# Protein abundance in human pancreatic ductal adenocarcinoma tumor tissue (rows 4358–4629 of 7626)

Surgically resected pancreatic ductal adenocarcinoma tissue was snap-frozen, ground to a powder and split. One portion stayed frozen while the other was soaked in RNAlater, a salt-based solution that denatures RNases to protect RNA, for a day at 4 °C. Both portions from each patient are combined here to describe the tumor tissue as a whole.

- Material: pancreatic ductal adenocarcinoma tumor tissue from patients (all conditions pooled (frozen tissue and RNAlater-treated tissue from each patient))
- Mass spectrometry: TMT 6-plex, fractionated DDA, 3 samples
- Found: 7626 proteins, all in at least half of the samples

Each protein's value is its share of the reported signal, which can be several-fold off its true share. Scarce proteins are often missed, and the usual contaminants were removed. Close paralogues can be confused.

rank	symbol	accession	protein_name	amount (ppm)
4358	ACOT11	Q8WXI4	Acyl-coenzyme A thioesterase 11	18
4359	PWP1	Q13610	Periodic tryptophan protein 1 homolog	18
4360	PPHLN1	Q8NEY8	Periphilin-1	18
4361	PLPP3	O14495	Phospholipid phosphatase 3	18
4362	PWP2	Q15269	Periodic tryptophan protein 2 homolog	18
4363	NOC4L	Q9BVI4	Nucleolar complex protein 4 homolog	18
4364	BSDC1	Q9NW68	BSD domain-containing protein 1	18
4365	GABPA	Q06546	GA-binding protein alpha chain	18
4366	STK26	Q9P289	Serine/threonine-protein kinase 26	18
4367	SQSTM1	Q13501	Sequestosome-1	18
4368	RPS6KA4	O75676	Ribosomal protein S6 kinase alpha-4	18
4369	SLC16A3	O15427	Monocarboxylate transporter 4	18
4370	RNF40	O75150	E3 ubiquitin-protein ligase BRE1B	18
4371	CD177	Q8N6Q3	CD177 antigen	18
4372	IRF2BPL	Q9H1B7	Probable E3 ubiquitin-protein ligase IRF2BPL	18
4373	GCNT3	O95395	Beta-1,3-galactosyl-O-glycosyl-glycoprotein beta-1,6-N-acetylglucosaminyltransferase 3	18
4374	UBE3B	Q7Z3V4	Ubiquitin-protein ligase E3B	18
4375	MUC13	Q9H3R2	Mucin-13	18
4376	DPY30	Q9C005	Protein dpy-30 homolog	18
4377	RPRD2	Q5VT52	Regulation of nuclear pre-mRNA domain-containing protein 2	18
4378	ILKAP	Q9H0C8	Integrin-linked kinase-associated serine/threonine phosphatase 2C	18
4379	TTC19	Q6DKK2	Tetratricopeptide repeat protein 19, mitochondrial	18
4380	RAP1GAP2	Q684P5	Rap1 GTPase-activating protein 2	18
4381	MRPS5	P82675	Small ribosomal subunit protein uS5m	18
4382	TAB1	Q15750	TGF-beta-activated kinase 1 and MAP3K7-binding protein 1	18
4383	ZNRD2	O60232	Protein ZNRD2	18
4384	REEP6	Q96HR9	Receptor expression-enhancing protein 6	18
4385	NTAN1	Q96AB6	Protein N-terminal asparagine amidohydrolase	18
4386	NRM	Q8IXM6	Nurim	18
4387	WDR18	Q9BV38	WD repeat-containing protein 18	18
4388	PEX11B	O96011	Peroxisomal membrane protein 11B	18
4389	MEAK7	Q6P9B6	MTOR-associated protein MEAK7	18
4390	C8orf82	Q6P1X6	UPF0598 protein C8orf82	18
4391	TMOD1	P28289	Tropomodulin-1	18
4392	GDAP2	Q9NXN4	Ganglioside-induced differentiation-associated protein 2	18
4393	KPNA3	O00505	Importin subunit alpha-4	18
4394	TXNDC11	Q6PKC3	Thioredoxin domain-containing protein 11	18
4395	ATP11C	Q8NB49	Phospholipid-transporting ATPase IG	18
4396	COL28A1	Q2UY09	Collagen alpha-1(XXVIII) chain	18
4397	CTBP2	P56545	C-terminal-binding protein 2	18
4398	BOP1	Q14137	Ribosome biogenesis protein BOP1	18
4399	UBR2	Q8IWV8	E3 ubiquitin-protein ligase UBR2	18
4400	DHCR7	Q9UBM7	7-dehydrocholesterol reductase	18
4401	RTN2	O75298	Reticulon-2	18
4402	HPGDS	O60760	Hematopoietic prostaglandin D synthase	18
4403	KDM1A	O60341	Lysine-specific histone demethylase 1A	18
4404	REEP4	Q9H6H4	Receptor expression-enhancing protein 4	18
4405	PALD1	Q9ULE6	Paladin	18
4406	NDUFA2	O43678	NADH dehydrogenase [ubiquinone] 1 alpha subcomplex subunit 2	18
4407	PREPL	Q4J6C6	Prolyl endopeptidase-like	18
4408	GPATCH8	Q9UKJ3	G patch domain-containing protein 8	18
4409	TUT4	Q5TAX3	Terminal uridylyltransferase 4	18
4410	MMP1	P03956	Interstitial collagenase	18
4411	BPTF	Q12830	Nucleosome-remodeling factor subunit BPTF	18
4412	BPGM	P07738	Bisphosphoglycerate mutase	18
4413	WDR35	Q9P2L0	WD repeat-containing protein 35	18
4414	FN3K	Q9H479	Fructosamine-3-kinase	18
4415	SASH3	O75995	SAM and SH3 domain-containing protein 3	18
4416	PDE4DIP	Q5VU43	Myomegalin	18
4417	SNCG	O76070	Gamma-synuclein	18
4418	HYI	Q5T013	Putative hydroxypyruvate isomerase	18
4419	THOC3	Q96J01	THO complex subunit 3	18
4420	COPS8	Q99627	COP9 signalosome complex subunit 8	18
4421	EMC4	Q5J8M3	ER membrane protein complex subunit 4	18
4422	CNOT7	Q9UIV1	CCR4-NOT transcription complex subunit 7	18
4423	MTPAP	Q9NVV4	Poly(A) RNA polymerase, mitochondrial	18
4424	POLR3B	Q9NW08	DNA-directed RNA polymerase III subunit RPC2	18
4425	CDC42EP1	Q00587	Cdc42 effector protein 1	18
4426	MTMR6	Q9Y217	Phosphatidylinositol-3,5-bisphosphate 3-phosphatase MTMR6	18
4427	MCM5	P33992	DNA replication licensing factor MCM5	18
4428	OXR1	Q8N573	Oxidation resistance protein 1	18
4429	MARVELD1	Q9BSK0	MARVEL domain-containing protein 1	18
4430	SYNJ1	O43426	Synaptojanin-1	17
4431	HMBS	P08397	Porphobilinogen deaminase	17
4432	DNAJC16	Q9Y2G8	DnaJ homolog subfamily C member 16	17
4433	STRN4	Q9NRL3	Striatin-4	17
4434	TBC1D10B	Q4KMP7	TBC1 domain family member 10B	17
4435	KANK4	Q5T7N3	KN motif and ankyrin repeat domain-containing protein 4	17
4436	UGT8	Q16880	2-hydroxyacylsphingosine 1-beta-galactosyltransferase	17
4437	PRPF39	Q86UA1	Pre-mRNA-processing factor 39	17
4438	ZC3H18	Q86VM9	Zinc finger CCCH domain-containing protein 18	17
4439	SCN7A	Q01118	Sodium channel protein type 7 subunit alpha	17
4440	RIOX2	Q8IUF8	Ribosomal oxygenase 2	17
4441	FCGR3A	P08637	Low affinity immunoglobulin gamma Fc region receptor III-A	17
4442	EMC10	Q5UCC4	ER membrane protein complex subunit 10	17
4443	WTAP	Q15007	Pre-mRNA-splicing regulator WTAP	17
4444	MPDU1	O75352	Mannose-P-dolichol utilization defect 1 protein	17
4445	JCAD	Q9P266	Junctional cadherin 5-associated protein	17
4446	RPS27L	Q71UM5	Ribosomal protein eS27-like	17
4447	SMAD3	P84022	Mothers against decapentaplegic homolog 3	17
4448	APBB2	Q92870	Amyloid beta precursor protein binding family B member 2	17
4449	NPTN	Q9Y639	Neuroplastin	17
4450	NOL7	Q9UMY1	U3 small nucleolar RNA-associated protein NOL7	17
4451	CD82	P27701	CD82 antigen	17
4452	NUBP1	P53384	Cytosolic Fe-S cluster assembly factor NUBP1	17
4453	PIP4P2	Q8N4L2	Type 2 phosphatidylinositol 4,5-bisphosphate 4-phosphatase	17
4454	RALGAPA1	Q6GYQ0	Ral GTPase-activating protein subunit alpha-1	17
4455	UNC119B	A6NIH7	Protein unc-119 homolog B	17
4456	PDHX	O00330	Pyruvate dehydrogenase protein X component, mitochondrial	17
4457	GPAT4	Q86UL3	Glycerol-3-phosphate acyltransferase 4	17
4458	TMEM181	Q9P2C4	Transmembrane protein 181	17
4459	HDDC3	Q8N4P3	Guanosine-3',5'-bis(diphosphate) 3'-pyrophosphohydrolase MESH1	17
4460	VMA22	Q96NT0	Vacuolar ATPase assembly protein VMA22	17
4461	SHOC2	Q9UQ13	Leucine-rich repeat protein SHOC-2	17
4462	CFHR2	P36980	Complement factor H-related protein 2	17
4463	SPATS2	Q86XZ4	Spermatogenesis-associated serine-rich protein 2	17
4464	PPBP	P02775	Platelet basic protein	17
4465	WIZ	O95785	Protein Wiz	17
4466	VPS37A	Q8NEZ2	Vacuolar protein sorting-associated protein 37A	17
4467	PLEKHG1	Q9ULL1	Pleckstrin homology domain-containing family G member 1	17
4468	SLC2A1	P11166	Solute carrier family 2, facilitated glucose transporter member 1	17
4469	C11orf96	Q7Z7L8	Uncharacterized protein C11orf96	17
4470	COL8A2	P25067	Collagen alpha-2(VIII) chain	17
4471	RAB5A	P20339	Ras-related protein Rab-5A	17
4472	RAPH1	Q70E73	Ras-associated and pleckstrin homology domains-containing protein 1	17
4473	UNC93B1	Q9H1C4	Protein unc-93 homolog B1	17
4474	OTULIN	Q96BN8	Ubiquitin thioesterase otulin	17
4475	PACSIN3	Q9UKS6	Protein kinase C and casein kinase substrate in neurons protein 3	17
4476	ANKRD18B/ANKRD18A	A2A2Z9	Ankyrin repeat domain-containing protein 18B	17
4477	XRCC1	P18887	DNA repair protein XRCC1	17
4478	RASAL2	Q9UJF2	Ras GTPase-activating protein nGAP	17
4479	MAP3K6	O95382	Mitogen-activated protein kinase kinase kinase 6	17
4480	MMAB	Q96EY8	Corrinoid adenosyltransferase MMAB	17
4481	CFAP20	Q9Y6A4	Cilia- and flagella-associated protein 20	17
4482	GSTT2B/GSTT2	P0CG30	Glutathione S-transferase theta-2B	17
4483	PPP3CB	P16298	Serine/threonine-protein phosphatase 2B catalytic subunit beta isoform	17
4484	KLC4	Q9NSK0	Kinesin light chain 4	17
4485	DAB2IP	Q5VWQ8	Disabled homolog 2-interacting protein	17
4486	THUMPD3	Q9BV44	tRNA (guanine(6)-N(2))-methyltransferase THUMP3	17
4487	ARIH1	Q9Y4X5	E3 ubiquitin-protein ligase ARIH1	17
4488	RANBP9	Q96S59	Ran-binding protein 9	17
4489	PRORP	O15091	Mitochondrial ribonuclease P catalytic subunit	17
4490	HSPBP1	Q9NZL4	Hsp70-binding protein 1	17
4491	YIPF5	Q969M3	Protein YIPF5	17
4492	QTRT1	Q9BXR0	Queuine tRNA-ribosyltransferase catalytic subunit 1	17
4493	SCOC	Q9UIL1	Short coiled-coil protein	17
4494	KAT8	Q9H7Z6	Histone acetyltransferase KAT8	17
4495	FOXO1/FOXO6	Q12778	Forkhead box protein O1	17
4496	RRM2B	Q7LG56	Ribonucleoside-diphosphate reductase subunit M2 B	17
4497	FNTB	P49356	Protein farnesyltransferase subunit beta	17
4498	ANKRD35	Q8N283	Ankyrin repeat domain-containing protein 35	17
4499	DNAAF5	Q86Y56	Dynein axonemal assembly factor 5	17
4500	CMTR1	Q8N1G2	Cap-specific mRNA (nucleoside-2'-O-)-methyltransferase 1	17
4501	SRSF5	Q13243	Serine/arginine-rich splicing factor 5	17
4502	B4GALT1	P15291	Beta-1,4-galactosyltransferase 1	17
4503	ALG11	Q2TAA5	GDP-Man:Man(3)GlcNAc(2)-PP-Dol alpha-1,2-mannosyltransferase	17
4504	SNAP29	O95721	Synaptosomal-associated protein 29	17
4505	PIEZO1	Q92508	Piezo-type mechanosensitive ion channel component 1	17
4506	RNASEH2B	Q5TBB1	Ribonuclease H2 subunit B	17
4507	RFC1	P35251	Replication factor C subunit 1	17
4508	CBR4	Q8N4T8	3-oxoacyl-[acyl-carrier-protein] reductase	17
4509	MT-ND5	P03915	NADH-ubiquinone oxidoreductase chain 5	17
4510	WDR75	Q8IWA0	WD repeat-containing protein 75	17
4511	SLC2A13	Q96QE2	Proton myo-inositol cotransporter	17
4512	PTPMT1	Q8WUK0	Phosphatidylglycerophosphatase and protein-tyrosine phosphatase 1	17
4513	RNF5	Q99942	E3 ubiquitin-protein ligase RNF5	17
4514	CPXM1	Q96SM3	Probable carboxypeptidase X1	17
4515	DNM3	Q9UQ16	Dynamin-3	17
4516	VAMP8	Q9BV40	Vesicle-associated membrane protein 8	17
4517	ACAD10	Q6JQN1	Acyl-CoA dehydrogenase family member 10	17
4518	SF3B5	Q9BWJ5	Splicing factor 3B subunit 5	17
4519	PHF14	O94880	PHD finger protein 14	17
4520	TPBG	Q13641	Trophoblast glycoprotein	17
4521	SDHD	O14521	Succinate dehydrogenase [ubiquinone] cytochrome b small subunit, mitochondrial	17
4522	DUSP23	Q9BVJ7	Dual specificity protein phosphatase 23	17
4523	STX17	P56962	Syntaxin-17	17
4524	DNAJC2	Q99543	DnaJ homolog subfamily C member 2	17
4525	AKR1C1	Q04828	Aldo-keto reductase family 1 member C1	17
4526	COQ7	Q99807	NADPH-dependent 3-demethoxyubiquinone 3-hydroxylase, mitochondrial	17
4527	SNX33	Q8WV41	Sorting nexin-33	17
4528	CHUK	O15111	Inhibitor of nuclear factor kappa-B kinase subunit alpha	17
4529	POGLUT2	Q6UW63	Protein O-glucosyltransferase 2	17
4530	GOSR1	O95249	Golgi SNAP receptor complex member 1	17
4531	SETD7	Q8WTS6	Histone-lysine N-methyltransferase SETD7	17
4532	DGAT1	O75907	Diacylglycerol O-acyltransferase 1	17
4533	TNFAIP8	O95379	Tumor necrosis factor alpha-induced protein 8	17
4534	ELMO3	Q96BJ8	Engulfment and cell motility protein 3	16
4535	OGFRL1	Q5TC84	Opioid growth factor receptor-like protein 1	16
4536	GIMAP8	Q8ND71	GTPase IMAP family member 8	16
4537	RFC3	P40938	Replication factor C subunit 3	16
4538	UGT1A10/UGT1A8/UGT1A7/…	Q9HAW8	UDP-glucuronosyltransferase 1A10	16
4539	IGBP1	P78318	Immunoglobulin-binding protein 1	16
4540	CPN2	P22792	Carboxypeptidase N subunit 2	16
4541	KIF13A	Q9H1H9	Kinesin-like protein KIF13A	16
4542	NHLRC3	Q5JS37	NHL repeat-containing protein 3	16
4543	RBMS2	Q15434	RNA-binding motif, single-stranded-interacting protein 2	16
4544	SLC30A1	Q9Y6M5	Proton-coupled zinc antiporter SLC30A1	16
4545	THADA	Q6YHU6	tRNA (32-2'-O)-methyltransferase regulator THADA	16
4546	MAMDC2	Q7Z304	MAM domain-containing protein 2	16
4547	MRPS30	Q9NP92	Large ribosomal subunit protein mL65	16
4548	NIP7	Q9Y221	60S ribosome subunit biogenesis protein NIP7 homolog	16
4549	TXNIP	Q9H3M7	Thioredoxin-interacting protein	16
4550	MME	P08473	Neprilysin	16
4551	GDA	Q9Y2T3	Guanine deaminase	16
4552	INPP5K	Q9BT40	Inositol polyphosphate 5-phosphatase K	16
4553	NUDCD3	Q8IVD9	NudC domain-containing protein 3	16
4554	POLR2L	P62875	DNA-directed RNA polymerases I, II, and III subunit RPABC5	16
4555	TPCN1	Q9ULQ1	Two pore channel protein 1	16
4556	CHD3	Q12873	Chromodomain-helicase-DNA-binding protein 3	16
4557	FBXO3	Q9UK99	F-box only protein 3	16
4558	MED29	Q9NX70	Mediator of RNA polymerase II transcription subunit 29	16
4559	GAS7	O60861	Growth arrest-specific protein 7	16
4560	MPHOSPH6	Q99547	M-phase phosphoprotein 6	16
4561	ABI3	Q9P2A4	ABI gene family member 3	16
4562	COL5A3	P25940	Collagen alpha-3(V) chain	16
4563	ASNS	P08243	Asparagine synthetase [glutamine-hydrolyzing]	16
4564	CDH17	Q12864	Cadherin-17	16
4565	POLR2J/POLR2J3/POLR2J2	P52435	DNA-directed RNA polymerase II subunit RPB11-a	16
4566	MRPL22	Q9NWU5	Large ribosomal subunit protein uL22m	16
4567	NELFA	Q9H3P2	Negative elongation factor A	16
4568	TMEM230	Q96A57	Transmembrane protein 230	16
4569	PUS7	Q96PZ0	Pseudouridylate synthase 7 homolog	16
4570	LRIG1	Q96JA1	Leucine-rich repeats and immunoglobulin-like domains protein 1	16
4571	RAP2C	Q9Y3L5	Ras-related protein Rap-2c	16
4572	SPATA20	Q8TB22	Spermatogenesis-associated protein 20	16
4573	IL18	Q14116	Interleukin-18	16
4574	MRPL14	Q6P1L8	Large ribosomal subunit protein uL14m	16
4575	ARMC9	Q7Z3E5	LisH domain-containing protein ARMC9	16
4576	USE1	Q9NZ43	Vesicle transport protein USE1	16
4577	RAB24	Q969Q5	Ras-related protein Rab-24	16
4578	FIG4	Q92562	Polyphosphoinositide phosphatase	16
4579	TBC1D8	O95759	TBC1 domain family member 8	16
4580	ANKH	Q9HCJ1	Mineralization regulator ANKH	16
4581	WDR7	Q9Y4E6	WD repeat-containing protein 7	16
4582	EPB41L5	Q9HCM4	Band 4.1-like protein 5	16
4583	IDS	P22304	Iduronate 2-sulfatase	16
4584	TRAPPC6B	Q86SZ2	Trafficking protein particle complex subunit 6B	16
4585	G3BP2	Q9UN86	Ras GTPase-activating protein-binding protein 2	16
4586	MMAA	Q8IVH4	Methylmalonic aciduria type A protein, mitochondrial	16
4587	STEAP2	Q8NFT2	Metalloreductase STEAP2	16
4588	ECM2	O94769	Extracellular matrix protein 2	16
4589	RRP9	O43818	U3 small nucleolar RNA-interacting protein 2	16
4590	PES1	O00541	Pescadillo homolog	16
4591	RNF214	Q8ND24	RING finger protein 214	16
4592	CYLD	Q9NQC7	Ubiquitin carboxyl-terminal hydrolase CYLD	16
4593	ZFPL1	O95159	Zinc finger protein-like 1	16
4594	C7orf25	Q9BPX7	UPF0415 protein C7orf25	16
4595	SDR39U1	Q9NRG7	Epimerase family protein SDR39U1	16
4596	MSH3	P20585	DNA mismatch repair protein Msh3	16
4597	WDR4	P57081	tRNA (guanine-N(7)-)-methyltransferase non-catalytic subunit WDR4	16
4598	ANKRD22	Q5VYY1	Ankyrin repeat domain-containing protein 22	16
4599	ART4	Q93070	Ecto-ADP-ribosyltransferase 4	16
4600	HAGH	Q16775	Hydroxyacylglutathione hydrolase, mitochondrial	16
4601	ATAD3B	Q5T9A4	ATPase family AAA domain-containing protein 3B	16
4602	RNASE2	P10153	Non-secretory ribonuclease	16
4603	FGFR1OP2	Q9NVK5	FGFR1 oncogene partner 2	16
4604	ASPSCR1	Q9BZE9	Tether containing UBX domain for GLUT4	16
4605	TTC7B	Q86TV6	Tetratricopeptide repeat protein 7B	16
4606	MLYCD	O95822	Malonyl-CoA decarboxylase, mitochondrial	16
4607	PHC2	Q8IXK0	Polyhomeotic-like protein 2	16
4608	RELCH	Q9P260	RAB11-binding protein RELCH	16
4609	FAM83H	Q6ZRV2	Protein FAM83H	16
4610	CLNS1A	P54105	Methylosome subunit pICln	16
4611	TMEM9B	Q9NQ34	Transmembrane protein 9B	16
4612	FABP4	P15090	Fatty acid-binding protein, adipocyte	16
4613	HLA-DPB1	P04440	HLA class II histocompatibility antigen, DP beta 1 chain	16
4614	ABCA8	O94911	ABC-type organic anion transporter ABCA8	16
4615	SLC15A4	Q8N697	Solute carrier family 15 member 4	16
4616	RBM15	Q96T37	RNA-binding protein 15	16
4617	BYSL	Q13895	Bystin	16
4618	VAT1L	Q9HCJ6	Synaptic vesicle membrane protein VAT-1 homolog-like	16
4619	DPY19L1	Q2PZI1	Protein C-mannosyl-transferase DPY19L1	16
4620	SH3BP4	Q9P0V3	SH3 domain-binding protein 4	16
4621	DRAP1	Q14919	Dr1-associated corepressor	16
4622	BCKDK	O14874	Branched-chain alpha-ketoacid dehydrogenase kinase	16
4623	POMP	Q9Y244	Proteasome maturation protein	16
4624	CAMK1D	Q8IU85	Calcium/calmodulin-dependent protein kinase type 1D	16
4625	CCDC25	Q86WR0	Coiled-coil domain-containing protein 25	16
4626	ZC3HC1	Q86WB0	Zinc finger C3HC-type protein 1	16
4627	SSR3	Q9UNL2	Translocon-associated protein subunit gamma	16
4628	FBXO7	Q9Y3I1	F-box only protein 7	16
4629	ADAM17	P78536	Disintegrin and metalloproteinase domain-containing protein 17	16